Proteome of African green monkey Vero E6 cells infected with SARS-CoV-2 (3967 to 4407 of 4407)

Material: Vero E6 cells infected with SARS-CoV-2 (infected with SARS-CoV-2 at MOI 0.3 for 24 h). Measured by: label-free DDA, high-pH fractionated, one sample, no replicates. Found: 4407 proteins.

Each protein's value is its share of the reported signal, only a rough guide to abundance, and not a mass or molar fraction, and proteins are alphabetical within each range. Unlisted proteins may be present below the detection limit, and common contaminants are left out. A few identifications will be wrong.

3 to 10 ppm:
* A0A0D9S0A1, S-adenosyl-L-methionine-dependent tRNA 4-demethylwyosine synthase TYW1
* ADPRH, ADP-ribosylarginine hydrolase
* ARHGAP17, Rho GTPase activating protein 17
* ASAP2, ArfGAP with SH3 domain, ankyrin repeat and PH domain 2
* ASCC3, Activating signal cointegrator 1 complex subunit 3
* ATG16L1, Autophagy related 16 like 1
* B9D1, B9 domain containing 1
* CRABP1, Cellular retinoic acid binding protein 1
* EFR3A, EFR3 homolog A
* EMC4, ER membrane protein complex subunit 4
* EP400, E1A binding protein p400
* EPB41L4B, Erythrocyte membrane protein band 4.1 like 4B
* EXOSC8, Exosome component 8
* FAM210B, Family with sequence similarity 210 member B
* GOLGA1, Golgin A1
* GOLGA5, Golgin A5
* GPRIN1, G protein regulated inducer of neurite outgrowth 1
* HCCS, Cytochrome c heme lyase
* IFT172, Intraflagellar transport 172
* INTS12, Integrator complex subunit 12
* ITPRID2, ITPR interacting domain containing 2
* KIAA1671, KIAA1671
* MAEA, Macrophage erythroblast attacher
* NUDT18, Nudix hydrolase 18
* PCYT1B, Phosphate cytidylyltransferase 1, choline, beta
* PLD1, Phospholipase
* PMF1, Polyamine modulated factor 1
* PMS2, PMS1 homolog 2, mismatch repair system component
* PPP2R5E, Serine/threonine-protein phosphatase 2A 56 kDa regulatory subunit
* RAB3IP, RAB3A interacting protein
* RMDN3, Regulator of microtubule dynamics 3
* SAMD4B, Sterile alpha motif domain containing 4B
* SLC20A2, Phosphate transporter
* SNX7, Sorting nexin 7
* STK38, Non-specific serine/threonine protein kinase
* TBK1, TANK binding kinase 1
* TCF20, Transcription factor 20
* TNIP1, TNFAIP3 interacting protein 1
* TPCN2, Two pore segment channel 2
* TRAPPC10, Trafficking protein particle complex subunit 10
* UBASH3B, Ubiquitin associated and SH3 domain containing B
* UGGT2, UDP-glucose glycoprotein glucosyltransferase 2
* USP6NL, USP6 N-terminal like
* VWA5A, von Willebrand factor A domain containing 5A
* ZADH2, Zinc binding alcohol dehydrogenase domain containing 2

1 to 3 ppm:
* A0A0D9QUH5, AAA+ ATPase domain-containing protein
* A0A0D9QXD6, RAB, member of RAS oncogene family like 2B
* A0A0D9QY97, DNA primase
* A0A0D9R8B3, DNA (cytosine-5)-methyltransferase N-terminal domain-containing protein
* A0A0D9R9L1, Uncharacterized protein
* A0A0D9RFF1, ANK_REP_REGION domain-containing protein
* A0A0D9RJ22, FeS_assembly_P domain-containing protein
* A0A0D9RJ65, Hist_deacetyl domain-containing protein
* A0A0D9RZ68, Neurobeachin
* A0A0D9RZR2, CID domain-containing protein
* A0A0D9S146, SCY1 like pseudokinase 2
* A0A0D9S558, Protein misato homolog 1
* A0A0D9S7Y2, TYR_PHOSPHATASE_2 domain-containing protein
* A0A0D9SDJ2, Gem nuclear organelle associated protein 8
* ABHD10, Abhydrolase domain containing 10
* ACAP2, ArfGAP with coiled-coil, ankyrin repeat and PH domains 2
* ADAMTS1, ADAM metallopeptidase with thrombospondin type 1 motif 1
* ADCK1, AarF domain containing kinase 1
* ADGRG1, Adhesion G protein-coupled receptor G1
* AGPAT2, 1-acyl-sn-glycerol-3-phosphate acyltransferase
* ANAPC2, Anaphase promoting complex subunit 2
* ANAPC4, Anaphase-promoting complex subunit 4
* ANAPC7, Anaphase promoting complex subunit 7
* ANKMY2, Ankyrin repeat and MYND domain containing 2
* ANKRD54, Ankyrin repeat domain 54
* ANLN, Anillin actin binding protein
* ANO10, Anoctamin
* ARHGAP6, Rho GTPase activating protein 6
* ARIH2, RBR-type E3 ubiquitin transferase
* ARMC9, Armadillo repeat containing 9
* ASCC2, Activating signal cointegrator 1 complex subunit 2
* ASH2L, ASH2 like, histone lysine methyltransferase complex subunit
* ASPSCR1, ASPSCR1 tether for SLC2A4, UBX domain containing
* ATF2, Cyclic AMP-dependent transcription factor ATF-2
* AURKAIP1, Aurora kinase A interacting protein 1
* B3GALT6, Hexosyltransferase
* B3GLCT, Beta 3-glucosyltransferase
* BAZ2A, Bromodomain adjacent to zinc finger domain 2A
* BCAR1, BCAR1 scaffold protein, Cas family member
* BEND7, BEN domain containing 7
* BMPR2, Receptor protein serine/threonine kinase
* BORCS6, BLOC-1 related complex subunit 6
* BRCC3, MPN domain-containing protein
* BRD3, Bromodomain containing 3
* BRD7, Bromodomain containing 7
* BTD, Biotinidase
* C17orf75, Chromosome 17 open reading frame 75
* C1orf116, Chromosome 1 open reading frame 116
* CBL, Cbl proto-oncogene
* CBX4, Chromobox 4
* CCNL1, Cyclin L1
* CCNT1, Cyclin T1
* CD58, CD58 molecule
* CDC42EP4, CDC42 effector protein 4
* CDKAL1, CDK5 regulatory subunit associated protein 1 like 1
* CDKN2C, Cyclin dependent kinase inhibitor 2C
* CELSR2, Cadherin EGF LAG seven-pass G-type receptor 2
* CEP170B, Centrosomal protein 170B
* CERT1, Ceramide transporter 1
* CHD3, Chromodomain helicase DNA binding protein 3
* CHDH, Choline dehydrogenase
* Chsa-E, MHC class I antigen
* CLMN, Calmin
* CNOT10, CCR4-NOT transcription complex subunit 10
* COTL1, Coactosin like F-actin binding protein 1
* COX18, Cytochrome c oxidase assembly factor COX18
* CRLF3, Cytokine receptor like factor 3
* CTPS2, CTP synthase
* DAB2IP, DAB2 interacting protein
* DAGLB, Diacylglycerol lipase beta
* DCAF11, DDB1- and CUL4-associated factor 11
* DENND1A, DENN domain containing 1A
* DEPTOR, DEP domain containing MTOR interacting protein
* DHDDS, Alkyl transferase
* DHRS3, Dehydrogenase/reductase 3
* DHX36, DEAH-box helicase 36
* DHX37, DEAH-box helicase 37
* DIP2B, Disco interacting protein 2 homolog B
* DMAC2L, Distal membrane arm assembly complex 2 like
* DNAJC16, DnaJ heat shock protein family (Hsp40) member C16
* DNAJC21, DnaJ heat shock protein family (Hsp40) member C21
* DOCK1, Dedicator of cytokinesis 1
* DOCK10, Dedicator of cytokinesis 10
* DOP1B, DOP1 leucine zipper like protein B
* DPCD, Deleted in primary ciliary dyskinesia homolog (mouse)
* DSN1, DSN1 component of MIS12 kinetochore complex
* DSP, Desmoplakin
* DTD1, D-aminoacyl-tRNA deacylase
* DTD2, D-aminoacyl-tRNA deacylase 2
* EEF1AKNMT, EEF1A lysine and N-terminal methyltransferase
* EHBP1L1, EH domain binding protein 1 like 1
* EHMT1, Euchromatic histone lysine methyltransferase 1
* ELMSAN1, ELM2 and Myb/SANT domain containing 1
* EOGT, EGF domain specific O-linked N-acetylglucosamine transferase
* EP300, E1A binding protein p300
* ERBIN, Erbb2 interacting protein
* ERCC6L, ERCC excision repair 6 like, spindle assembly checkpoint helicase
* EXOSC2, Exosome component 2
* FAM126A, Family with sequence similarity 126 member A
* FANCD2, FA complementation group D2
* FARS2, Phenylalanyl-tRNA synthetase 2, mitochondrial
* FBXL18, F-box and leucine rich repeat protein 18
* FCGRT, Fc fragment of IgG receptor and transporter
* FER, Tyrosine-protein kinase
* FGFR1OP, FGFR1 oncogene partner
* FLVCR1, Feline leukemia virus subgroup C cellular receptor 1
* FRMD4B, FERM domain containing 4B
* FRYL, FRY like transcription coactivator
* GATB, Glutamyl-tRNA(Gln) amidotransferase subunit B, mitochondrial
* GCA, Grancalcin
* GCC1, GRIP and coiled-coil domain containing 1
* GDAP1, Ganglioside induced differentiation associated protein 1
* GEMIN4, Gem nuclear organelle associated protein 4
* GFM2, Ribosome-releasing factor 2, mitochondrial
* GIGYF1, GRB10 interacting GYF protein 1
* GINS3, GINS complex subunit 3
* GPN1, GPN-loop GTPase
* GPSM1, G protein signaling modulator 1
* GRK2, G protein-coupled receptor kinase
* GSTM4, Glutathione S-transferase mu 4
* GUF1, Translation factor GUF1, mitochondrial
* HARS2, Histidyl-tRNA synthetase 2, mitochondrial
* HAUS2, HAUS augmin like complex subunit 2
* HAUS4, HAUS augmin like complex subunit 4
* HAUS6, HAUS augmin like complex subunit 6
* HELLS, Helicase, lymphoid specific
* HOMER3, WH1 domain-containing protein
* HPF1, Histone PARylation factor 1
* HSF1, Heat shock transcription factor 1
* IBTK, Inhibitor of Bruton tyrosine kinase
* IFT122, Intraflagellar transport 122
* IGFBP2, Insulin like growth factor binding protein 2
* IGSF3, Immunoglobulin superfamily member 3
* IMPA2, Inositol-1-monophosphatase
* INCENP, Inner centromere protein
* INPP5B, Inositol polyphosphate-5-phosphatase B
* INPP5F, Inositol polyphosphate-5-phosphatase F
* INTS11, Integrator complex subunit 11
* INTS2, Integrator complex subunit 2
* INTS6, Integrator complex subunit 6
* IQGAP2, IQ motif containing GTPase activating protein 2
* IRF2, Interferon regulatory factor
* ISCU, Iron-sulfur cluster assembly enzyme
* ISG20L2, Interferon stimulated exonuclease gene 20 like 2
* ITCH, E3 ubiquitin-protein ligase
* ITGA5, Integrin subunit alpha 5
* ITGA6, Integrin subunit alpha 6
* IVNS1ABP, Influenza virus NS1A binding protein
* JADE3, Jade family PHD finger 3
* KIF23, Kinesin-like protein
* KLF16, Kruppel like factor 16
* KLHDC7A, Kelch domain containing 7A
* LIG4, DNA ligase
* LSM7, LSM7 homolog, U6 small nuclear RNA and mRNA degradation associated
* MAP2K6, Mitogen-activated protein kinase kinase 6
* MAP3K7, Mitogen-activated protein kinase kinase kinase 7
* MARK3, Microtubule affinity regulating kinase 3
* MASTL, Microtubule associated serine/threonine kinase like
* MCUB, Mitochondrial calcium uniporter dominant negative beta subunit
* MCUR1, Mitochondrial calcium uniporter regulator 1
* MED1, Mediator of RNA polymerase II transcription subunit 1
* MED14, Mediator complex subunit 14
* MED15, Mediator of RNA polymerase II transcription subunit 15
* MED23, Mediator complex subunit 23
* MED4, Mediator of RNA polymerase II transcription subunit 4
* MEN1, Menin 1
* MICALL2, MICAL like 2
* MINK1, Misshapen like kinase 1
* MLF2, Myeloid leukemia factor 2
* MLYCD, Malonyl-CoA decarboxylase
* MOCS3, Adenylyltransferase and sulfurtransferase MOCS3
* MPDZ, Multiple PDZ domain crumbs cell polarity complex component
* MRPL54, Mitochondrial ribosomal protein L54
* MTG1, Mitochondrial GTPase 1
* MTMR9, Myotubularin related protein 9
* MYD88, Myeloid differentiation primary response protein MyD88
* MYO9B, Myosin IXB
* NABP2, Nucleic acid binding protein 2
* NACC1, Nucleus accumbens associated 1
* NBEAL1, Neurobeachin like 1
* NEDD4, E3 ubiquitin-protein ligase
* NEDD4L, NEDD4 like E3 ubiquitin protein ligase
* NGEF, Neuronal guanine nucleotide exchange factor
* NHLRC3, NHL repeat containing 3
* NHSL1, NHS like 1
* NMT2, Glycylpeptide N-tetradecanoyltransferase
* NPHP1, Nephrocystin 1
* NRDC, Nardilysin convertase
* NRDE2, NRDE-2, necessary for RNA interference, domain containing
* NRF1, Nuclear respiratory factor 1
* NSD2, Nuclear receptor binding SET domain protein 2
* NSD3, Nuclear receptor binding SET domain protein 3
* NSL1, NSL1 component of MIS12 kinetochore complex
* NUBP2, Cytosolic Fe-S cluster assembly factor NUBP2
* NUDT14, Nudix hydrolase 14
* OAS1, Oligoadenylate synthetase 1 isoform p46
* OPA3, Outer mitochondrial membrane lipid metabolism regulator OPA3
* ORC1, Origin recognition complex subunit 1
* OSBPL11, Oxysterol-binding protein
* OSBPL1A, Oxysterol-binding protein
* PAAF1, Proteasomal ATPase associated factor 1
* PAFAH2, Platelet-activating factor acetylhydrolase
* PAPOLG, Poly(A) polymerase gamma
* PARP14, Poly [ADP-ribose] polymerase
* PAXBP1, PAX3 and PAX7 binding protein 1
* PCYOX1L, Prenylcysteine oxidase 1 like
* PDZD8, PDZ domain containing 8
* PEX13, Peroxisomal biogenesis factor 13
* PEX16, Peroxisomal membrane protein PEX16
* PFKFB3, 6-phosphofructo-2-kinase/fructose-2,6-biphosphatase 3
* PHC2, Polyhomeotic homolog 2
* PHF10, PHD finger protein 10
* PHF14, PHD finger protein 14
* PHKG2, Phosphorylase kinase catalytic subunit gamma 2
* PIEZO1, Piezo-type mechanosensitive ion channel component
* PIGQ, Phosphatidylinositol glycan anchor biosynthesis class Q
* PITHD1, PITH domain containing 1
* PLD2, Phospholipase
* PLEKHA7, Pleckstrin homology domain containing A7
* POLA1, DNA polymerase
* POLR3A, DNA-directed RNA polymerase subunit
* POLR3C, RNA polymerase III subunit C3
* PPIL2, Peptidylprolyl isomerase like 2
* PPIP5K2, Inositol hexakisphosphate and diphosphoinositol-pentakisphosphate kinase
* PRPF39, Pre-mRNA processing factor 39
* PRUNE1, Prune exopolyphosphatase 1
* PTPN6, Tyrosine-protein phosphatase non-receptor type
* PTPN9, Protein tyrosine phosphatase non-receptor type 9
* PUM2, Pumilio RNA binding family member 2
* PVR, Poliovirus receptor homolog
* QTRT1, Queuine tRNA-ribosyltransferase catalytic subunit 1
* RAB11FIP3, RAB11 family interacting protein 3
* RAB22A, RAB22A, member RAS oncogene family
* RAB6B, RAB6B, member RAS oncogene family
* RACGAP1, Rac GTPase activating protein 1
* RAF1, Raf-1 proto-oncogene, serine/threonine kinase
* RASSF2, Ras association domain family member 2
* RBBP5, RB binding protein 5, histone lysine methyltransferase complex subunit
* REEP3, Receptor expression-enhancing protein
* RINT1, RAD50 interactor 1
* RMC1, Regulator of MON1-CCZ1
* RNASET2, Ribonuclease T2
* ROBO2, Roundabout guidance receptor 2
* RSBN1, Round spermatid basic protein 1
* RTF2, Replication termination factor 2
* RUFY3, RUN and FYVE domain containing 3
* SAAL1, Serum amyloid A like 1
* SALL2, Spalt like transcription factor 2
* SEL1L3, SEL1L family member 3
* SELENBP1, Selenium binding protein 1
* SERPINI1, Serpin family I member 1
* SESN2, Sestrin 2
* SFSWAP, Splicing factor SWAP
* SGF29, SAGA complex associated factor 29
* SGPP1, Sphingosine-1-phosphate phosphatase 1
* SH3BGRL2, SH3 domain-binding glutamic acid-rich-like protein
* SH3D19, SH3 domain containing 19
* SIL1, SIL1 nucleotide exchange factor
* SIPA1L1, Signal induced proliferation associated 1 like 1
* SIPA1L3, Signal induced proliferation associated 1 like 3
* SKIV2L, Ski2 like RNA helicase
* SLC22A18, Solute carrier family 22 member 18
* SLC25A20, Solute carrier family 25 member 20
* SLC7A5, Solute carrier family 7 member 5
* SLC9A1, Sodium/hydrogen exchanger
* SMARCD3, SWI/SNF related, matrix associated, actin dependent regulator of chromatin, subfamily d, member 3
* SNX15, Sorting nexin 15
* SNX18, Sorting nexin
* SORBS1, Sorbin and SH3 domain containing 1
* SPAST, Spastin
* SPEN, Spen family transcriptional repressor
* SPIRE1, Spire type actin nucleation factor 1
* SPNS2, Sphingolipid transporter 2
* SPRYD7, SPRY domain containing 7
* SRCAP, Snf2 related CREBBP activator protein
* STARD10, StAR related lipid transfer domain containing 10
* STIM2, Stromal interaction molecule 2
* STRIP1, Striatin interacting protein 1
* STX18, Syntaxin 18
* SULT1C2, Sulfotransferase
* SYF2, SYF2 pre-mRNA splicing factor
* SYTL1, Synaptotagmin like 1
* SYVN1, Synoviolin 1
* TACC1, Transforming acidic coiled-coil containing protein 1
* TAF6, TATA-box binding protein associated factor 6
* TAF8, TATA-box binding protein associated factor 8
* TANGO2, Transport and golgi organization 2 homolog
* TAPBPL, TAP binding protein like
* TASOR, Transcription activation suppressor
* TBC1D10B, TBC1 domain family member 10B
* TBPL1, TATA-box binding protein like 1
* TCAF1, TRPM8 channel associated factor 1
* TGFB3, Transforming growth factor beta
* THOC7, THO complex 7
* TIMM29, Translocase of inner mitochondrial membrane 29
* TINAGL1, Tubulointerstitial nephritis antigen like 1
* TJAP1, Tight junction associated protein 1
* TK1, Thymidine kinase
* TMEM126A, Transmembrane protein 126A
* TMEM259, Transmembrane protein 259
* TMEM63A, Transmembrane protein 63A
* TNS2, Tensin 2
* TPMT, Thiopurine S-methyltransferase
* TRAPPC4, Trafficking protein particle complex subunit
* TRAPPC5, Trafficking protein particle complex subunit 5
* TRAPPC6B, Trafficking protein particle complex 6B
* TRIM14, Tripartite motif containing 14
* TRIM32, Tripartite motif containing 32
* TRIM5, Tripartite motif-containing protein 5
* TRIP11, Thyroid hormone receptor interactor 11
* TRIP6, Thyroid hormone receptor interactor 6
* TRMT61B, tRNA methyltransferase 61B
* TSC2, TSC complex subunit 2
* TTC21B, Tetratricopeptide repeat domain 21B
* TTC7A, Tetratricopeptide repeat domain 7A
* TTI2, TELO2 interacting protein 2
* TUSC2, Tumor suppressor 2, mitochondrial calcium regulator
* UBE2Q1, Ubiquitin conjugating enzyme E2 Q1
* UBR7, UBR-type domain-containing protein
* UHRF1, Ubiquitin like with PHD and ring finger domains 1
* UNC13B, Unc-13 homolog B
* UPRT, Uracil phosphoribosyltransferase homolog
* USP30, Ubiquitin carboxyl-terminal hydrolase
* USP36, Ubiquitin specific peptidase 36
* VEZF1, Vascular endothelial zinc finger 1
* VKORC1L1, Vitamin K epoxide reductase complex subunit 1 like 1
* VPS13D, Vacuolar protein sorting 13 homolog D
* VRK3, VRK serine/threonine kinase 3
* WDFY3, WD repeat and FYVE domain containing 3
* WDR44, WD repeat domain 44
* WDR48, WD repeat domain 48
* WDR73, WD repeat domain 73
* WDR81, WD repeat domain 81
* WNK1, WNK lysine deficient protein kinase 1
* XYLT2, Xylosyltransferase 2
* YEATS4, YEATS domain containing 4
* ZCCHC3, Zinc finger CCHC-type containing 3
* ZFY, Zinc finger protein Y-linked
* ZNF281, Zinc finger protein 281
* ZNF385B, Zinc finger protein 385B
* ZNF608, Zinc finger protein 608
* ZNF644, Zinc finger protein 644

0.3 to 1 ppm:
* A0A0D9QVG9, Galectin
* A0A0D9QVV9, SPAR_C domain-containing protein
* A0A0D9R8H8, BCL2 like 12
* A0A0D9RPX3, IBB domain-containing protein
* A0A0D9SAI8, RAN binding protein 10
* A0A0D9SBY5, Brix domain-containing protein
* ANKRD30B, Ankyrin repeat domain 30B
* ARHGEF17, Rho guanine nucleotide exchange factor 17
* ATP9B, Phospholipid-transporting ATPase
* BBS2, Bardet-Biedl syndrome 2 protein homolog
* CDKN2AIPNL, CDKN2A interacting protein N-terminal like
* CERCAM, Cerebral endothelial cell adhesion molecule
* CYB5D2, Cytochrome b5 domain containing 2
* EPN2, Epsin 2
* FABP4, Fatty acid binding protein 4
* FAM169A, Family with sequence similarity 169 member A
* FHOD3, Formin homology 2 domain containing 3
* GGCT, Gamma-glutamylcyclotransferase
* GOLGA7, Golgin A7
* IL1RAP, Interleukin 1 receptor accessory protein
* INAVA, Innate immunity activator
* IRF7, Interferon regulatory factor 7
* LSM14B, LSM family member 14B
* MAP3K5, Mitogen-activated protein kinase kinase kinase 5
* MAP3K6, Mitogen-activated protein kinase kinase kinase 6
* MED6, Mediator of RNA polymerase II transcription subunit 6
* MON1B, MON1 homolog B, secretory trafficking associated
* MPHOSPH8, M-phase phosphoprotein 8
* MTFR1L, Mitochondrial fission regulator 1 like
* PIAS4, Protein inhibitor of activated STAT 4
* PIGN, Phosphatidylinositol glycan anchor biosynthesis class N
* POLR2D, RNA polymerase II subunit D
* POLR2H, RNA polymerase II subunit H
* PTPN3, Tyrosine-protein phosphatase non-receptor type
* RAB27B, RAB27B, member RAS oncogene family
* RAB43, RAB43, member RAS oncogene family
* RAB4B, Ras-related protein Rab-4
* RDH10, Retinol dehydrogenase 10
* SCAP, SREBF chaperone
* SFXN4, Sideroflexin 4
* SLC38A10, Solute carrier family 38 member 10
* SMARCAD1, Uncharacterized protein
* STK11IP, Serine/threonine kinase 11 interacting protein
* STK38L, Non-specific serine/threonine protein kinase
* TAOK3, TAO kinase 3
* TBC1D10A, TBC1 domain family member 10A
* TBC1D22A, TBC1 domain family member 22A
* TFAP4, Transcription factor AP-4
* UHRF1BP1L, UHRF1 binding protein 1 like
* UQCC2, Ubiquinol-cytochrome c reductase complex assembly factor 2
* UVRAG, UV radiation resistance associated
* WASF3, WASP family member 3

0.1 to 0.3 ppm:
* C2CD5, C2 calcium dependent domain containing 5

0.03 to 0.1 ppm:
* CENPT, Centromere protein T